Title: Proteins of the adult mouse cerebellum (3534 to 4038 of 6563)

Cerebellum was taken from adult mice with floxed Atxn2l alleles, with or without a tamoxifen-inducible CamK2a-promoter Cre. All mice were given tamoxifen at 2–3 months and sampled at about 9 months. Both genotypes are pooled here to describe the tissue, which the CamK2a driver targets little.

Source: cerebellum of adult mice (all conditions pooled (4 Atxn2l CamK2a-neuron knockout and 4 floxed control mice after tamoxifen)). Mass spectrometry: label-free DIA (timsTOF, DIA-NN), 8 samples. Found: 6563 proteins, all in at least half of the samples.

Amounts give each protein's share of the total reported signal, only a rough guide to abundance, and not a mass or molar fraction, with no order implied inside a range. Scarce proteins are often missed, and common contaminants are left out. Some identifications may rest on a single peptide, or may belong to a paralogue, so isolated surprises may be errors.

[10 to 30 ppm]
Gene name,Description,Matched species
AAMDC,,
ABCC4,,
ABHD17A,,
ABHD4,,
ACTBL2,,
ADCY2,,
AFF4,,
AGAP2,,
AGO3,,
AGPS,,
ALDH3A2,,
AMZ2,,
ANAPC4,,
ANKRD28,,
ANKS1A,,
ANO8,,
ANXA1,,
APBB2,,
APC,,
APIP,,
ARAP2,,
ARFIP1,,
ARHGAP31,,
ARHGAP39,,
ARHGEF2,,
ARHGEF6,,
ARL15,,
ARL2,,
ARMCX3,,
ARPC1B,,
ARPP21,,
ASPHD2,,
ATP6AP1,,
ATP6AP2,,
ATP8A2,,
ATPAF2,,
B3GAT3,,Parmotrema perforatum
BAG3,,
BAX,,
BCL2L1,,
BCR,,
BET1L,,
BLTP1,,
BTBD8,,
C9orf72,,
C9orf78,,
CA11,,
CA7,,
CACNB3,,
CALCRL,,
CAMK2N2,,
CAMKV,,
CAMTA2,,
CARM1,,
CARMIL1,,
CARMIL3,,
CBARP,,
CCDC51,,
CCDC91,,
CCNY,,
CD2AP,,
CDK14,,
CDK18,,
CEP170B,Centrosomal protein 170B,Oncorhynchus kisutch
CES1,,
CFB,,
CHD2,,
CHGA,,
CHMP1B,,
CHMP6,,
CLIC5,,
CMC4,,
CNNM1,,
CNOT10,,
CNOT7,,
CNPY3,,
COASY,,
COG3,,
COG4,,
COIL,,
COL6A1,,
CPNE4,,
CPOX,,
CPSF2,,
CRELD2,,
CRNKL1,,
CRTAC1,,
CRTC1,,
CRYL1,,
CUTA,,
CYSTM1,,
CYTH2,,
DBR1,,
DCAF11,,
DCP1A,,
DCUN1D5,,
DDA1,,
DDHD2,,
DDRGK1,,
DENND5A,,
DGKD,,
DHX38,,
DIPK2A,,
DMWD,,
DNAJB12,,
DNMT1,,
DOC2A,,
DOCK11,,
DTD2,,
DUSP19,,
DYNC2LI1,,
DYNLL1,,
EBNA1BP2,,
ECHS1,,
EDC4,,
EDIL3,,
EFL1,,
EFNB2,,
EGFR,,
EIF5A,,
ELFN2,,
ELP3,,
ELP4,,
EML4,,
EPHX1,,
ERGIC3,,
ESS2,,
ETV1,,
EVI5L,,
EXPH5,,
FAHD1,,
FBLL1,,
FCSK,,
FDPS,,
FGFR1,,
FLAD1,,
FMN2,,
FMNL1,,
FMOD,,
FNBP1L,,
FRMD4A,,
FRYL,,
FYCO1,,
GABPA,,
GABRA2,,
GALK2,,
GALNT13,,
GANC,,
GBF1,,
GCC2,,
GDE1,,
GDPD1,,
GFRA2,,
GID8,,
GLDC,,
GNG4,,
GOLGA5,,
GOLGB1,,
GPALPP1,,
GPATCH11,,
GPR63,,
GPX1,,
GPX3,,
GRIK2,,
GRIN2A,,
GTF2A1,,
GTF2F1,,
H1-10,,
HAGHL,,
HDAC5,,
HDHD3,,
HEATR5B,,
HECW1,,
HECW2,,
HERC1,,
HKDC1,,
HMBS,,
HMG20A,,
HNRNPA1,,
HSBP1,,
HSD11B1,,
HSPA13,,
IFT22,,
IGSF21,,
IGSF8,,
IKBKB,,
INPP5J,,
INPPL1,,
INTS13,,
IP6K1,,
IPO11,,
ITFG1,,
ITGA1,,
ITGA7,,
ITIH5,,
ITSN2,,
IWS1,,
KAT8,,
KAZN,,
KCNH5,,
KDM1A,,
KIDINS220,Kinase D-interacting substrate of 220 kDa,Macaca nemestrina
KIF1B,,
KLC4,,
KLHDC2,,
KRT8,,
LAMA4,,
LAMB1,,
LCLAT1,,
LIG3,,
LIMA1,,
LIMK1,,
LNPEP,,
LPCAT4,,
LRP8,,
LRRC40,,
LRRC4B,,
LYSMD1,,
LYST,,
MAF1,,
MAGI3,,
MAOA,,
MAP2K5,,
MAP2K7,,
MAP3K5,,
MAP3K7,,
MAP6D1,,
MAPK9,,
MAST1,,
MAX,,
MB21D2,,
MBD2,,
MBNL2,,
MCF2L,,
METTL3,,
MIEN1,,
MIF4GD,,
MINDY1,,
MOG,,
MORF4L2,,
MRPL27,,
MRPL41,,
MRPL43,,
MRPS16,,
MRPS23,,
MRPS5,,
MSH2,,
MTARC2,,
MTFP1,,
MYBPC1,,
MYCBP,,
MYO1B,,
NAA10,,
NAA25,,
NAA30,,
NAA35,,
NACC1,,
NARS2,,
NCBP3,,
NCK2,,
NCOA5,,
NCSTN,,
NDUFAF8,,
NEO1,,
NEUROD1,,
NEUROD2,,
NFYC,,
NGEF,,
NHP2,,
NOLC1,,
NOP2,,
NOS3,,
NPTXR,,
NT5E,,
NUDT11,,
NUDT12,,
NUP133,,
OBI1,,
OSBPL11,,
OSBPL2,,
OSTC,,
OTUD7A,,
PAK5,,
PANK1,,
PANX2,,
PAX6,,
PAXBP1,,
PBDC1,,
PCDH10,,
PCDHGC3,,
PCMTD1,,
PDCD10,,
PDCL3,,
PDE10A,,
PDE6D,,
PDRG1,,
PDXP,,
PDZD8,,
PEAK1,,
PEX11B,,
PGS1,,
PHACTR1,,
PHIP,,
PHKA2,,
PIGB,,
PIGS,,
PIK3CA,,
PIK3R2,,
PITHD1,,
PKP3,,
PLCD1,,
PLCH2,,
PLEKHA1,,
PLEKHA6,,
PLPP3,,
PODXL,,
POLR1C,,
POMGNT2,,
PORCN,,
PPAT,,
PPFIA1,,
PPFIBP2,,
PPIE,,
PPIL3,,
PPIP5K2,,
PPP4R2,,
PREB,,
PRKAB1,,
PRODH,,
PRPF38A,,
PRPF40B,,
PRRC1,,
PRUNE1,,
PSPH,,
PTP4A1,,
PTPN9,,
PTRH1,,
PXN,,
QARS1,,
R3HDM1,,
RAB27A,,
RAB27B,,
RAB2B,,
RAF1,,
RALBP1,,
RAPH1,,
RASA2,,
RASAL1,,
RASGRF1,,
RASSF5,,
RBBP5,,
RBCK1,,
RBFOX3,,
RBX1,,
RCAN1,,
RCN1,,
REM2,,
REXO4,,
RGMA,,
RGS12,,
RGS17,,
RHOJ,,
RHOT2,,
RMND5A,,
RND2,,
Rnf113a,Ring finger protein 113A1,Peromyscus maniculatus
ROBO1,,
RP2,,
RPL22L1,,
RPL37,,
RRAS2,,
RSF1,,
RSPRY1,,
S100A6,,
SAMD12,,
SAMD14,,
SARAF,,
SARM1,,
SASH1,,
SBF2,,
SCARB2,,
SCN3A,,
SCN8A,,
SDF2,,
SEC11A,,
SEC16A,,
SEMA4B,,
SEMA4D,,
SEPSECS,,
SERINC1,,
SERPINB9,,
SETD2,,
SFXN2,,
SH3BP5L,,
SH3KBP1,,
SKIC2,,
SLAIN1,,
SLC25A42,,
SLC25A44,,
SLC4A8,,
SMARCA4,,
SMCR8,,
SMG1,,
SNRNP27,,
SNX15,,
SNX17,,
SNX25,,
SNX32,,
SP3,,
SPIN1,,
SPRY3,,
SPTA1,,
SREK1,,
SRXN1,,
STAM2,,
STARD7,,
STIM2,,
STK10,,
STK4,,
STRN4,,
SUPT4H1,,
SUPV3L1,,
SV2B,,
SYMPK,,
SYNPR,,
SYT9,,
TAB1,,
TACO1,,
TAF5,,
TAF6,,
TAPT1,,
TAX1BP3,,
TBC1D9B,,
TBL1X,,
TBL1XR1,,
TBL2,,
TENM1,,
TERF2IP,,
TEX2,,
TFIP11,,
TGFB1I1,,
TIMM8B,,
TLE5,,
TLK2,,
TMEFF2,,
TMEM161B,Transmembrane protein 161B,Phocoena sinus
TMEM178B,Transmembrane protein 178B isoform X1,Lepidothrix coronata
tmem200b,Uncharacterized protein tmem200b,Notothenia coriiceps
TMEM62,,
TNIP1,,
TNKS1BP1,,
TOM1L1,,
TOMM6,,
TOMM7,,
TRAPPC1,,
TRAPPC2L,,
TRIM23,,
TRIP11,,
TRRAP,,
TSC22D2,,
TSPAN9,,
TTC9C,,
TUBAL3,,
TUT7,,
TXLNA,,
TXNL4A,,
UBAP2,,
UBE2H,,
UBE4A,,
UBP1,,
UBR2,,
UBR3,,
UBR7,,
UCKL1,,
UFL1,,
Unc119b,U119B protein,Oxylabes madagascariensis
UROD,,
USP3,,
USP48,,
USP8,,
VAMP3,,
VPS18,,
VPS8,,
VWA5A,,
VWF,,
WDR12,,
WDR45B,,
WDR91,,
WIPF2,,
XDH,,
XPO5,,
XXYLT1,,
YEATS4,,
YTHDC1,,
ZC3H7B,,
ZDHHC9,,
ZER1,,
ZFYVE9,,
ZMYM2,,
ZMYND11,,
ZNF148,,
ZNF330,,
ZNF384,,
ZW10,,
ZYG11B,,